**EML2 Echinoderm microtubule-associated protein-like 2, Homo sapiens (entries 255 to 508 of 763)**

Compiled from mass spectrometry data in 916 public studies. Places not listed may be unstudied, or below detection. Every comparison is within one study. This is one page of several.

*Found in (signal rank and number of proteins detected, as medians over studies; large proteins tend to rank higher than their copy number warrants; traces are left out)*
liver  rank 1700 of 4800 (17 studies, middle half 1500 to 2500)
mammary epithelial and breast cancer cell lines  rank 1600 of 4300 (1 study)
dermal fibroblasts  rank 1900 of 5700 (6 studies, 1000 to 3300)
HCT116 cells  rank 1900 of 5700 (28 studies, middle half 1400 to 2200)
T47D cells  rank 1800 of 5200 (6 studies, 1200 to 3700)
sensorimotor cortex  rank 1400 of 3200 (1 study)
spleen  rank 1400 of 3200 (1 study)
dermis  rank 1300 of 2500 (2 studies, 1100 to 1400)
A549-hACE2 cells  rank 2100 of 6700 (1 study)
MV4-11 cells  rank 2100 of 6700 (5 studies, 1200 to 2200)
bone marrow stromal cells  rank 1300 of 2800 (2 studies, 690 to 2000)
gastric tumor tissue  rank 980 of 1500 (1 study)
MDA-MB-468 cells  rank 1900 of 5600 (5 studies, 1500 to 3500)
cancer cell lines  rank 2100 of 6900 (2 studies, 2000 to 2300)
mature monocyte-derived dendritic cells (Homo sapiens with human herpesvirus 1)  rank 1600 of 3800 (1 study)
A549-hACE2 cells (Homo sapiens with Severe acute respiratory syndrome coronavirus 2)  rank 2100 of 6700 (1 study)
WaGa cells (Homo sapiens with Merkel cell polyomavirus)  rank 1700 of 4200 (1 study)
granulosa cells  rank 1700 of 4600 (2 studies, 1700 to 1800)
THP-1 macrophages  rank 1900 of 5500 (7 studies, 1300 to 3000)
stratum corneum  rank 1500 of 3500 (1 study)
intervertebral disc  rank 970 of 1400 (1 study)
proximal colon  rank 1000 of 1600 (1 study)
A431 cells  rank 2300 of 7900 (3 studies, 1300 to 4000)
kidney tubular epithelial cells  rank 2500 of 9200 (1 study)
carotid artery  rank 1200 of 2200 (1 study)
bone marrow mesenchymal stem cells  rank 2200 of 7100 (1 study)
fibroblastic foci  rank 1400 of 2700 (1 study)
OCI-Ly1 cells  rank 2400 of 7900 (1 study)
occipital artery  rank 1700 of 4200 (1 study)
right ventricle myocardium  rank 1400 of 2600 (1 study)
colon cancer cells  rank 2100 of 6100 (1 study)
glioblastoma stem cells  rank 1600 of 3400 (1 study)
luminal progenitor cells  rank 2100 of 5800 (1 study)
skeletal muscle fibers  rank 1400 of 2700 (2 studies, 880 to 1900)
pancreatic cancer cell lines  rank 1600 of 3500 (1 study)
LM3 cells  rank 2000 of 5300 (1 study)
iPSC-derived macrophages  rank 2300 of 7200 (2 studies, 1300 to 3400)
umbilical cord blood  rank 1300 of 2200 (1 study)
U-87 MG cells  rank 2400 of 7400 (3 studies, 1600 to 3400)
adipocytes  rank 1700 of 3700 (2 studies, 1400 to 2000)
COR-L24 cells  rank 2500 of 8500 (1 study)
sputum  rank 1300 of 2200 (2 studies, 980 to 1600)
primary hepatocytes  rank 2000 of 5400 (2 studies, 2000 to 2100)
Ramos cells  rank 2100 of 5500 (4 studies, 1200 to 2700)
monocyte-derived macrophages  rank 2100 of 5700 (6 studies, 1700 to 4400)
HMy2.C1R cells  rank 2500 of 7700 (1 study)
AML blasts  rank 2100 of 5800 (2 studies, 1800 to 2500)
olfactory bulb  rank 1600 of 3300 (1 study)
HPAC cells  rank 1400 of 2400 (3 studies, 1100 to 1600)
Flp-In 293 cells  rank 2500 of 7700 (1 study)
monocytes  rank 1400 of 2600 (2 studies, 1400 to 1500)
frontal cortex  rank 2100 of 5500 (2 studies, 1800 to 2400)
urine  rank 1300 of 2100 (2 studies, 1200 to 1400)
AsPC-1 cells  rank 1800 of 4000 (3 studies, 1700 to 3200)
Panc 10.05 cells  rank 2100 of 5500 (1 study)
HepaRG cells  rank 1400 of 2400 (1 study)
iPSC-derived retinal pigment epithelium  rank 2500 of 7600 (1 study)
cultured breast cell line  rank 2400 of 6900 (1 study)
PeTa cells  rank 1700 of 3700 (1 study)
soleus muscle  rank 1700 of 3600 (1 study)
prostate cancer cells  rank 2800 of 9600 (1 study)
rectal cancer  rank 1800 of 4000 (1 study)
MCF-7 cells  rank 2100 of 5200 (24 studies, middle half 1500 to 2700)
differentiated neurons  rank 1600 of 3200 (1 study)
Merkel cell carcinoma xenograft tumor (Homo sapiens with Mus musculus)  rank 3000 of 11000 (1 study)
RC-K8 cells  rank 2600 of 7800 (1 study)
tonsil  rank 1800 of 3600 (2 studies, 990 to 2500)
skeletal muscle  rank 1600 of 2900 (8 studies, middle half 1100 to 2000)
Ishikawa cells  rank 2200 of 5400 (2 studies, 1400 to 2900)
tumor pericytes  rank 2200 of 5600 (1 study)
22Rv1 cells  rank 2200 of 5600 (6 studies, 1900 to 3300)
PSN1 cells  rank 2800 of 8900 (1 study)
olfactory neuroepithelial cells  rank 1600 of 2900 (1 study)
HFFF-TERT fibroblasts  rank 2500 of 6900 (2 studies, 2200 to 2800)
brain  rank 2000 of 4300 (4 studies, 1500 to 3200)
low-density neutrophils  rank 1700 of 3200 (1 study)
HFFF-TERT fibroblasts (Homo sapiens with Vaccinia virus)  rank 2500 of 6900 (2 studies, 2200 to 2800)
liver spheroids  rank 2300 of 5900 (1 study)
VCaP cells  rank 2400 of 6300 (2 studies, 2300 to 2500)
CFPAC-1 cells  rank 1400 of 2200 (2 studies, 1300 to 1500)
MDA-MB-231 cells  rank 2200 of 5400 (22 studies, middle half 1800 to 2500)
valve interstitial cells  rank 2600 of 7600 (1 study)
MOLM-13 cells  rank 2300 of 5800 (3 studies, 2200 to 2700)
prostate tumor orthograft (Homo sapiens with Mus musculus)  rank 1700 of 3000 (1 study)
medulla oblongata  rank 1700 of 2900 (1 study)
CD34+ hematopoietic stem/progenitor cells  rank 2600 of 7000 (1 study)
myoblasts  rank 1800 of 3400 (1 study)
glioblastoma cells  rank 2600 of 7200 (3 studies, 2300 to 3000)
skin fibroblasts  rank 2000 of 4400 (7 studies, 1200 to 3800)
Hs 578T cells  rank 2300 of 5600 (2 studies, 1700 to 2900)
peripheral blood AML blasts  rank 2300 of 5500 (1 study)
cerebellum  rank 1900 of 3700 (2 studies, 1600 to 2200)
thymus  rank 1700 of 3100 (1 study)
U1 cells (Homo sapiens with Human immunodeficiency virus 1)  rank 2500 of 6400 (1 study)
hepatocytes  rank 1900 of 3800 (6 studies, 1600 to 3300)
giant cell tumor of bone cells  rank 2600 of 7000 (1 study)
cortical organoids  rank 1800 of 3400 (1 study)
SiHa cells (Homo sapiens with Human papillomavirus type 16)  rank 2000 of 3900 (1 study)
pheochromocytoma cells  rank 1900 of 3600 (1 study)
cardiac fibroblasts  rank 2000 of 3900 (1 study)
fibroblasts  rank 2400 of 5700 (4 studies, 1800 to 4500)
HPAF-II cells  rank 1700 of 2700 (3 studies, 1300 to 2000)
K562 cells  rank 2700 of 6900 (18 studies, middle half 2200 to 3200)
meibomian gland carcinoma cells  rank 2000 of 3800 (1 study)
urothelial cells  rank 2800 of 7500 (1 study)
NCI-H838 cells  rank 1800 of 3100 (1 study)
urothelial cells (Homo sapiens with BK polyomavirus)  rank 2800 of 7500 (1 study)
mammary xenograft tumor (Homo sapiens with Mus musculus)  rank 2900 of 8100 (1 study)
umbilical vein endothelial cells  rank 2600 of 6200 (2 studies, 1500 to 3600)
THP-1 cells  rank 2500 of 5900 (13 studies, middle half 2200 to 3100)
blood  rank 1900 of 3400 (1 study)
A549 cells (Homo sapiens with Simian adenovirus Y25 with Severe acute respiratory syndrome coronavirus 2)  rank 2600 of 6400 (1 study)
iPSC-derived myoblasts  rank 2500 of 5700 (1 study)
paraganglioma  rank 1900 of 3500 (1 study)
melanoma tumor  rank 1700 of 2700 (1 study)
SW480 cells  rank 2700 of 6900 (7 studies, 1600 to 3800)
myoblasts (Homo sapiens with Zika virus)  rank 1900 of 3300 (1 study)
iPSC-derived astrocytes (Homo sapiens with JC polyomavirus)  rank 2900 of 7600 (1 study)
peripheral blood leukemia cells  rank 2500 of 5600 (3 studies, 2300 to 2800)
iPSC-derived midbrain progenitor cells  rank 2700 of 6700 (1 study)
cerebral cortex  rank 2500 of 5500 (4 studies, 2100 to 3000)
OMM2.5 cells  rank 1900 of 3400 (1 study)
synovial fibroblasts  rank 2600 of 6000 (1 study)
U-937 cells  rank 2700 of 6400 (3 studies, 2000 to 3500)
HFFF2 cells (Homo sapiens with Human betaherpesvirus 5)  rank 2800 of 6800 (1 study)
neuroepithelial stem cells  rank 1900 of 3200 (1 study)
skeletal muscle myotubes  rank 2000 of 3600 (1 study)
A549 cells  rank 2800 of 6700 (22 studies, middle half 2400 to 3100)
skull  rank 2200 of 4200 (2 studies, 2000 to 2400)
A549 cells (Homo sapiens with Influenza A virus)  rank 3100 of 8600 (3 studies, 2500 to 4400)
gingival fibroblasts (Homo sapiens with Human alphaherpesvirus 1)  rank 2400 of 5200 (1 study)
trophectoderm stem cells  rank 1900 of 3000 (1 study)
middle temporal gyrus  rank 1900 of 3200 (1 study)
92-1 cells  rank 1900 of 2900 (1 study)
OCI-AML2 cells  rank 2500 of 5200 (2 studies, 1600 to 3400)
Calu-3 cells  rank 3000 of 7400 (2 studies, 1100 to 4800)
BT-549 cells  rank 2900 of 7000 (3 studies, 2500 to 4700)
liver sinusoidal endothelial cells  rank 2900 of 6800 (1 study)
low-grade serous ovarian carcinoma cell lines  rank 2600 of 5500 (1 study)
motor cortex  rank 1900 of 3000 (1 study)
temporal artery  rank 2200 of 4200 (1 study)
HL-60 cells  rank 2600 of 5500 (4 studies, 1600 to 3100)
leukemic stem/progenitor cells  rank 3100 of 7800 (1 study)
AML cells  rank 2700 of 5800 (4 studies, 2200 to 3200)
H441 cells  rank 3100 of 7700 (2 studies, 2400 to 3800)
BE(2)-C cells  rank 3000 of 7400 (1 study)
cultured adipocytes  rank 2700 of 6000 (1 study)
JJN-3 cells  rank 3300 of 8400 (1 study)
hepatocyte spheroids  rank 2100 of 3400 (2 studies)
occipital cortex  rank 2200 of 3800 (1 study)
pleura  rank 2600 of 5500 (1 study)
colon submucosa/wall  rank 2000 of 3000 (1 study)
BT-20 cells  rank 2800 of 6000 (2 studies, 2100 to 3500)
UT-7 cells  rank 2700 of 5900 (1 study)
Ewing sarcoma cells  rank 3100 of 7300 (1 study)
macrophages  rank 2200 of 3600 (2 studies, 1800 to 2500)
iPSC-derived neurons  rank 3200 of 8100 (3 studies, 2500 to 5300)
Kasumi-1 cells  rank 2600 of 5000 (2 studies, 1600 to 3500)
D283 Med cells  rank 3500 of 9600 (1 study)
PC-3 cells  rank 2800 of 5800 (8 studies, middle half 2700 to 2900)
HEK293 cells  rank 3100 of 7100 (25 studies, middle half 2600 to 3700)
kidney tubules  rank 2600 of 5000 (1 study)
coronary artery smooth muscle cells  rank 2300 of 4000 (1 study)
MIA PaCa-2 cells  rank 3000 of 6900 (4 studies, 1900 to 5300)
HFF-1 cells  rank 3100 of 7200 (2 studies, 3000 to 3200)
THP-1 cells (Homo sapiens with Semliki Forest virus)  rank 2600 of 4900 (1 study)
iPSC-derived midbrain dopaminergic neurons  rank 3000 of 6800 (2 studies, 2500 to 3500)
bone marrow mesenchymal stromal cells  rank 2500 of 4800 (2 studies, 2500 to 2600)
Jurkat cells  rank 3100 of 7100 (10 studies, middle half 2800 to 3900)
HFFF-TERT fibroblasts (Homo sapiens with Human betaherpesvirus 5)  rank 3100 of 7000 (2 studies, 2000 to 4200)
vertebra  rank 2800 of 5700 (1 study)
hippocampus  rank 2500 of 4700 (2 studies, 2400 to 2600)
pelvis  rank 2700 of 5400 (1 study)
pancreatic cancer cells  rank 3100 of 7000 (2 studies, 2000 to 4300)
HFF-1 cells (Homo sapiens with Human betaherpesvirus 5)  rank 2600 of 5100 (1 study)
trophectoderm-like cells  rank 3500 of 8600 (1 study)
skin tumor  rank 3000 of 6500 (1 study)
GSC456 glioblastoma stem cells  rank 3100 of 7000 (1 study)
HEL92.1.7 cells  rank 2900 of 5800 (1 study)
OE33 cells  rank 2500 of 4600 (2 studies, 2100 to 3000)
A375 cells  rank 2900 of 6100 (9 studies, middle half 2800 to 3000)
1BR3-hTERT cells  rank 3200 of 7400 (1 study)
gastric cancer cell lines  rank 3300 of 7500 (1 study)
SNU-C5 cells (Homo sapiens with Escherichia coli)  rank 3600 of 9100 (1 study)
temporal cortex  rank 2800 of 5300 (1 study)
mobilized peripheral blood CD34+ cells  rank 3500 of 8300 (1 study)
MKL-1 cells (Homo sapiens with Merkel cell polyomavirus)  rank 2400 of 3900 (1 study)
placental villi  rank 2200 of 3200 (1 study)
JeKo-1 cells  rank 2800 of 5500 (1 study)
MCF7-TR cells  rank 2100 of 3100 (1 study)
MM.1S cells  rank 3100 of 6400 (6 studies, 1900 to 3900)
cardiac microtissue  rank 2200 of 3300 (1 study)
CA1 region of hippocampus  rank 2800 of 5300 (1 study)
LPS141 cells  rank 3500 of 8200 (1 study)
143B cells  rank 2600 of 4500 (1 study)
OCI-AML3 cells  rank 2800 of 5200 (2 studies, 2300 to 3300)
BT-474 cells  rank 3000 of 5800 (4 studies, 1800 to 3500)
SNU-C5 cells  rank 3500 of 8000 (1 study)
LNCaP cells  rank 3100 of 6400 (4 studies, 2800 to 4500)
parietal cortex  rank 2400 of 3700 (1 study)
MEL202 R625G-DEG cells  rank 3500 of 7900 (1 study)
DLD-1 cells  rank 3400 of 7800 (4 studies, 2500 to 3900)
H4 neuroglioma cells  rank 2300 of 3500 (1 study)
Mono-Mac-6 cells  rank 3000 of 6000 (1 study)
T24 cells  rank 3100 of 6100 (2 studies, 1600 to 4600)
KYSE-270 cells  rank 3600 of 8300 (1 study)
SK-BR-3 cells  rank 3000 of 5700 (2 studies, 2800 to 3200)
renal proximal tubular epithelial cells  rank 3400 of 7500 (1 study)
renal proximal tubular epithelial cells (Homo sapiens with BK polyomavirus)  rank 3500 of 7500 (1 study)
brain microvascular endothelial cells  rank 3200 of 6300 (2 studies)
ML-2 cells  rank 3100 of 5800 (1 study)
induced neurons  rank 3800 of 8700 (2 studies, 3400 to 4100)
DAOY cells  rank 3400 of 7000 (1 study)
SK-MEL-2 cells  rank 3600 of 8000 (1 study)
SUM159PT cells  rank 3200 of 6000 (4 studies, 2200 to 3900)
SW620 cells  rank 3400 of 6800 (3 studies, 3300 to 4400)
MM6 cells  rank 3200 of 5900 (1 study)
medulloblastoma  rank 3700 of 8200 (1 study)
iPSC-derived astrocytes  rank 3400 of 6800 (4 studies, 3100 to 4100)
iPSC-derived dopaminergic neurons  rank 3900 of 8800 (1 study)
HEK293T cells (Homo sapiens with Severe acute respiratory syndrome coronavirus 2)  rank 3000 of 5200 (1 study)
medulloblastoma tumor  rank 3800 of 8300 (1 study)
entorhinal cortex  rank 2900 of 4800 (1 study)
SaOS-2 cells  rank 3500 of 7000 (1 study)
OVSAHO cells  rank 2900 of 5000 (1 study)
NB1 cells  rank 3800 of 8300 (2 studies, 3100 to 4500)
A375R cells  rank 3100 of 5600 (1 study)
peripheral blood leukocytes  rank 2700 of 4100 (1 study)
HCT-15 cells  rank 3100 of 5400 (1 study)
LNCaP AI cells  rank 3500 of 6700 (1 study)
MEG-01 cells  rank 3600 of 7300 (2 studies, 2900 to 4300)
acute myeloid leukemia cells  rank 2800 of 4300 (1 study)
LM2 cells  rank 3700 of 7400 (1 study)
glioma stem cells  rank 4000 of 8500 (2 studies, 2600 to 5300)
Caco-2 cells (Homo sapiens with Severe acute respiratory syndrome coronavirus 2)  rank 3100 of 5200 (3 studies, 1800 to 4700)
PL-21 cells  rank 3300 of 5700 (1 study)
embryonic stem cells  rank 3900 of 8100 (2 studies, 3500 to 4300)
KCNR cells  rank 4100 of 8700 (1 study)
ARPE-19 cells  rank 3500 of 6600 (2 studies, 3000 to 4100)
hepatic stellate cells  rank 3500 of 6400 (1 study)
hippocampal graft (Homo sapiens with Mus musculus)  rank 3800 of 7600 (1 study)
HEK293T cells  rank 3700 of 7200 (16 studies, middle half 3100 to 4400)
OV81.2 cells  rank 3700 of 7200 (1 study)
ES-2 cells  rank 3100 of 4800 (1 study)
OVCAR-3 cells  rank 4200 of 8700 (2 studies, 3400 to 5000)
PEO1 cells  rank 3600 of 6300 (1 study)
NALM-6 cells  rank 4100 of 8100 (1 study)
SU.86.86 cells  rank 4000 of 7900 (1 study)
GAMG cells  rank 3700 of 6600 (1 study)
PLB-985 cells  rank 3500 of 5900 (1 study)
myotubes  rank 3200 of 4800 (1 study)
A549-ACE2 cells (Homo sapiens with Severe acute respiratory syndrome coronavirus 2)  rank 3600 of 6300 (1 study)
bile duct  rank 3100 of 4600 (1 study)
SIG-M5 cells  rank 3500 of 5800 (1 study)